**NCU07380 – Eukaryotic translation initiation factor 3 subunit D in Neurospora crassa [Q7S2I2]**

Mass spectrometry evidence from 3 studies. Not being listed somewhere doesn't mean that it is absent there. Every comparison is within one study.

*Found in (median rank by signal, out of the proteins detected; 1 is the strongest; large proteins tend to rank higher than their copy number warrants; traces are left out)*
* cultured cells — rank 300 of 3200 (2 studies)
* conidia — rank 540 of 3600 (1 study)
* mycelium — rank 590 of 3600 (1 study)